## Protein content of microdissected ductal carcinoma in situ from human breast tissue (rows 1–208 of 1043)

Ductal carcinoma in situ (DCIS) is a non-invasive breast lesion in which malignant epithelial cells fill the milk ducts but have not broken through the basement membrane. Lesion areas were identified on formalin-fixed, paraffin-embedded sections by comparison with stained slides, scraped off, deparaffinized and digested for data-independent (SWATH) mass spectrometry. The study was aimed at measuring OLFM4, a secreted glycoprotein expressed in some breast tumours, alongside the broader tissue proteome.

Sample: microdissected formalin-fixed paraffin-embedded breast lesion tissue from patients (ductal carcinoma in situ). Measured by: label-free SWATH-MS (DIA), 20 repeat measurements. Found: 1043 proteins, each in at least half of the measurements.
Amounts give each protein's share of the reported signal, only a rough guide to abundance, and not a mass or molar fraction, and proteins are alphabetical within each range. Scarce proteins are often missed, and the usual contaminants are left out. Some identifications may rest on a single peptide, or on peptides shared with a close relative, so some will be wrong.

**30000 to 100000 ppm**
Actin, cytoplasmic 1 (ACTB) [P60709]; Collagen alpha-1(III) chain (COL3A1) [P02461]; Histone H2A type 1-B/E (H2AC4/H2AC25/H2AC6) [P04908]; Histone H3.1 (H3C1/H3-3A/H3C15) [P68431]; Hemoglobin subunit alpha (HBA1) [P69905]; Hemoglobin subunit beta (HBB) [P68871].

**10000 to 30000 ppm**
Actin, cytoplasmic 2 (ACTG1) [I3L1U9]; Collagen alpha-1(I) chain (COL1A1) [P02452]; Collagen alpha-2(I) chain (COL1A2) [P08123]; Histone H2B type 2-E (H2BC21) [Q16778]; Histone H4 (H4C1) [P62805]; Immunoglobulin heavy constant gamma 3 (IGHG3) [P01860].

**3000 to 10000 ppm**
Actin, aortic smooth muscle (ACTA2/ACTG2) [P62736]; Albumin (ALB) [P02768]; Annexin A5 (ANXA5) [P08758]; Cofilin-1 (CFL1) [P23528]; Collagen alpha-1(VI) chain (COL6A1) [P12109]; Collagen alpha-2(VI) chain (COL6A2) [P12110]; Neutrophil defensin 1 (DEFA1/DEFA3) [P59665]; Dermatopontin (DPT) [Q07507]; Elongation factor 1-alpha 1 (EEF1A1) [P68104]; Alpha-enolase (ENO1) [P06733]; Fibrinogen beta chain (FGB) [P02675]; Glyceraldehyde-3-phosphate dehydrogenase (GAPDH) [P04406]; Hemoglobin subunit delta (HBD) [P02042]; Immunoglobulin heavy constant alpha 1 (IGHA1) [P01876]; Immunoglobulin heavy constant gamma 1 (IGHG1) [P01857]; Immunoglobulin heavy constant gamma 2 (IGHG2) [P01859]; Immunoglobulin heavy variable 3-33 (IGHV3-33) [P01772]; Keratin, type I cytoskeletal 19 (KRT19) [P08727]; Keratin, type II cytoskeletal 8 (KRT8) [P05787]; Prelamin-A/C (LMNA) [P02545]; Lumican (LUM) [P51884]; Mimecan (OGN) [P20774]; 14 kDa phosphohistidine phosphatase (PHPT1) [Q9NRX4]; Pyruvate kinase PKM (PKM) [P14618]; Peroxiredoxin-2 (PRDX2) [P32119].
Alpha-1-antitrypsin (SERPINA1) [P01009]; Tubulin alpha-1A chain (TUBA1A/TUBA1B) [Q71U36]; Tubulin beta chain (TUBB) [P07437]; Vimentin (VIM) [P08670].

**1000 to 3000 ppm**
Acetyl-CoA acetyltransferase, mitochondrial (ACAT1) [P24752]; Alpha-actinin-1 (ACTN1) [P12814]; Anterior gradient protein 2 homolog (AGR2) [O95994]; Neuroblast differentiation-associated protein AHNAK (AHNAK) [Q09666]; Aldehyde dehydrogenase 1A1 (ALDH1A1) [P00352]; Fructose-bisphosphate aldolase A (ALDOA) [P04075]; Fructose-bisphosphate aldolase C (ALDOC) [P09972]; Annexin A1 (ANXA1) [P04083]; Annexin A2 (ANXA2) [P07355]; Annexin A6 (ANXA6) [P08133]; Actin-related protein 2/3 complex subunit 4 (ARPC4) [P59998]; Asporin (ASPN) [Q9BXN1]; ATP synthase F(1) complex subunit alpha, mitochondrial (ATP5F1A) [P25705]; ATP synthase F(1) complex subunit beta, mitochondrial (ATP5F1B) [P06576]; Zinc-alpha-2-glycoprotein (AZGP1) [P25311]; Biglycan (BGN) [P21810].
Macrophage-capping protein (CAPG) [P40121]; Cyclin-dependent kinase 4 (CDK4) [P11802]; Clusterin (CLU) [P10909]; Cytosolic non-specific dipeptidase (CNDP2) [Q96KP4]; Collagen alpha-1(XIV) chain (COL14A1) [Q05707]; Collagen alpha-2(IV) chain (COL4A2) [P08572]; Collagen alpha-1(V) chain (COL5A1) [P20908]; Collagen alpha-2(V) chain (COL5A2) [P05997]; Collagen alpha-1(VII) chain (COL7A1) [Q02388]; Cathepsin G (CTSG) [P08311]; Decorin (DCN) [P07585]; Coagulation factor XIII A chain (F13A1) [P00488]; Fatty acid-binding protein, adipocyte (FABP4) [P15090]; Fatty acid-binding protein 5 (FABP5) [Q01469]; Fatty acid synthase (FASN) [P49327]; Fibrillin-1 (FBN1) [P35555].
Fibrinogen alpha chain (FGA) [P02671]; Fibrinogen gamma chain (FGG) [P02679]; Filamin-A (FLNA) [P21333]; Fibronectin (FN1) [P02751]; Ferritin light chain (FTL) [P02792]; GMP reductase (GMPR2) [H0YKK3]; Guanine nucleotide-binding protein subunit alpha-13 (GNA13) [Q14344]; Guanine nucleotide-binding protein G(i) subunit alpha-2 (GNAI2) [P04899]; Gelsolin (GSN) [P06396]; H0Y7A7; Histone H1.0 (H1-0) [P07305]; Histone H1.10 (H1-10) [Q92522]; Histone H1.2 (H1-2) [P16403]; Histone H1.3 (H1-3) [P16402]; Histone H1.4 (H1-4) [P10412]; Histone H1.5 (H1-5) [P16401].
Histone H2B type 1-D (H2BC5) [P58876]; Heterogeneous nuclear ribonucleoproteins A2/B1 (HNRNPA2B1) [P22626]; Heterogeneous nuclear ribonucleoproteins C1/C2 (HNRNPC) [P07910]; Heterogeneous nuclear ribonucleoprotein K (HNRNPK) [P61978]; Heterogeneous nuclear ribonucleoprotein M (HNRNPM) [P52272]; Haptoglobin (HP) [P00738]; Hemopexin (HPX) [P02790]; Heat shock protein HSP 90-alpha (HSP90AA1) [P07900]; Endoplasmin (HSP90B1) [P14625]; Endoplasmic reticulum chaperone BiP (HSPA5) [P11021]; Stress-70 protein, mitochondrial (HSPA9) [P38646]; Heat shock protein beta-1 (HSPB1) [P04792]; Immunoglobulin heavy constant alpha 2 (IGHA2) [P01877]; Immunoglobulin heavy constant gamma 4 (IGHG4) [P01861]; Immunoglobulin heavy variable 1-69 (IGHV1-69/IGHV1-46) [P01742]; Immunoglobulin heavy variable 3-13 (IGHV3-13/IGHV3-23) [P01766].
Immunoglobulin kappa constant (IGKC) [P01834]; Immunoglobulin kappa variable 1D-33 (IGKV1D-33/IGKV3-15) [P01593]; Immunoglobulin kappa variable 3-11 (IGKV3-11) [P04433]; Immunoglobulin lambda variable 1-40 (IGLV1-40) [P01703]; Keratin, type I cytoskeletal 18 (KRT18) [P05783]; Keratin, type II cytoskeletal 7 (KRT7) [P08729]; Plastin-2 (LCP1) [P13796]; L-lactate dehydrogenase A chain (LDHA) [P00338]; Galectin-3 (LGALS3) [P17931]; Galectin-3-binding protein (LGALS3BP) [Q08380]; Tyrosine-protein kinase Lyn (LYN) [P07948]; Core histone macro-H2A.1 (MACROH2A1) [O75367]; Macrophage migration inhibitory factor (MIF) [P14174]; Cytochrome c oxidase subunit 2 (MT-CO2) [P00403]; Nucleolin (NCL) [P19338]; P08107.
P0CG05; Protein disulfide-isomerase A3 (PDIA3) [P30101]; Phosphatidylethanolamine-binding protein 1 (PEBP1) [P30086]; Profilin-1 (PFN1) [P07737]; Phosphoglycerate kinase 1 (PGK1) [P00558]; Membrane-associated progesterone receptor component 1 (PGRMC1) [O00264]; Plectin (PLEC) [Q15149]; Periostin (POSTN) [Q15063]; Inorganic pyrophosphatase (PPA1) [Q15181]; Peptidyl-prolyl cis-trans isomerase A (PPIA) [P62937]; Peroxiredoxin-1 (PRDX1) [Q06830]; Thioredoxin-dependent peroxide reductase, mitochondrial (PRDX3) [P30048]; Peroxiredoxin-4 (PRDX4) [Q13162]; Peroxiredoxin-6 (PRDX6) [P30041]; Prothymosin alpha (PTMA) [P06454]; Ras-related C3 botulinum toxin substrate 3 (RAC3) [P60763].
Radixin (RDX) [P35241]; Large ribosomal subunit protein eL13 (RPL13) [P26373]; Large ribosomal subunit protein eL15 (RPL15) [P61313]; Large ribosomal subunit protein eL6 (RPL6) [Q02878]; Small ribosomal subunit protein eS12 (RPS12) [P25398]; Small ribosomal subunit protein uS9 (RPS16) [P62249]; Small ribosomal subunit protein eS25 (RPS25) [P62851]; Small ribosomal subunit protein eS28 (RPS28) [P62857]; Small ribosomal subunit protein uS2 (RPSA) [P08865]; Protein S100-A6 (S100A6) [P06703]; Alpha-1-antichymotrypsin (SERPINA3) [P01011]; 14-3-3 protein sigma (SFN) [P31947]; Transgelin (TAGLN) [Q01995]; Transgelin-2 (TAGLN2) [P37802]; Serotransferrin (TF) [P02787]; Transketolase (TKT) [P29401].
Voltage-gated monoatomic cation channel TMEM109 (TMEM109) [Q9BVC6]; Triosephosphate isomerase (TPI1) [P60174]; Tropomyosin alpha-3 chain (TPM3) [P06753]; Tubulin beta-3 chain (TUBB3) [Q13509]; Tubulin beta-4B chain (TUBB4B) [P68371]; Ubiquitin-like modifier-activating enzyme 1 (UBA1) [P22314]; Ubiquitin B (UBB) [B4DV12]; Vitronectin (VTN) [P04004]; 14-3-3 protein beta/alpha (YWHAB) [P31946].

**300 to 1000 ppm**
Alpha-1B-glycoprotein (A1BG) [P04217]; Protein AMBP (AMBP) [P02760]; Rho GDP-dissociation inhibitor 1 (ARHGDIA) [P52565]; Carbonic anhydrase 1 (CA1) [P00915]; T-complex protein 1 subunit theta (CCT8) [P50990]; Chloride intracellular channel protein 1 (CLIC1) [O00299]; Collagen alpha-1(XI) chain (COL11A1) [P12107]; Coronin-1A (CORO1A) [P31146]; Cysteine-rich protein 1 (CRIP1) [P50238]; Cathepsin D (CTSD) [P07339]; Protein CutA (CUTA) [O60888]; Dihydrolipoyllysine-residue succinyltransferase component of 2-oxoglutarate dehydrogenase complex, mitochondrial (DLST) [P36957]; Dihydropyrimidinase-related protein 2 (DPYSL2) [Q16555]; Destrin (DSTN) [P60981]; Elongation factor 2 (EEF2) [P13639]; Eukaryotic initiation factor 4A-I (EIF4A1) [P60842]; Ubiquitin-like FUBI-ribosomal protein eS30 fusion protein (FAU) [P62861]; Rab GDP dissociation inhibitor beta (GDI2) [P50395]; Heterogeneous nuclear ribonucleoprotein H (HNRNPH1) [P31943]; Heterogeneous nuclear ribonucleoprotein U (HNRNPU) [Q00839]; Heat shock protein HSP 90-beta (HSP90AB1) [P08238]; Heat shock cognate 71 kDa protein (HSPA8) [E9PKE3]; Immunoglobulin heavy variable 3-23 (IGHV3-23) [P01764]; Immunoglobulin lambda variable 1-47 (IGLV1-47) [P01700]; Lysosome-associated membrane glycoprotein 1 (LAMP1) [P11279].
LIM and SH3 domain protein 1 (LASP1) [Q14847]; Malate dehydrogenase, mitochondrial (MDH2) [P40926]; Moesin (MSN) [P26038]; Myosin-9 (MYH9) [P35579]; Myosin light polypeptide 6 (MYL6) [P60660]; Olfactomedin-4 (OLFM4) [Q6UX06]; Protein disulfide-isomerase (P4HB) [P07237]; Membrane-associated progesterone receptor component 2 (PGRMC2) [O15173]; Prolargin (PRELP) [P51888]; Ras-related protein Rab-1B (RAB1B) [Q9H0U4]; Ras-related protein Rab-7a (RAB7A) [P51149]; Large ribosomal subunit protein uL15 (RPL27A) [P46776]; Large ribosomal subunit protein eL33 (RPL35A) [P18077]; Small ribosomal subunit protein eS26 (RPS26) [P62854]; Small ribosomal subunit protein uS4 (RPS9) [P46781]; Methanethiol oxidase (SELENBP1) [Q13228]; ADP/ATP translocase 3 (SLC25A6) [P12236]; Superoxide dismutase [Cu-Zn] (SOD1) [P00441]; Serine/arginine-rich splicing factor 2 (SRSF2) [Q01130]; Heat shock protein 75 kDa, mitochondrial (TRAP1) [Q12931]; Elongation factor Tu, mitochondrial (TUFM) [P49411].

Hemoglobins, immunoglobulins and albumin rank high, so blood and plasma within the dissected tissue contribute much of the signal. Fibrillar collagens, the small leucine-rich proteoglycans lumican and mimecan, and dermatopontin point to substantial periductal stroma in the scraped areas, while the epithelial keratins 8 and 19 appear further down. Histones are prominent, as is typical for formalin-fixed tissue digests.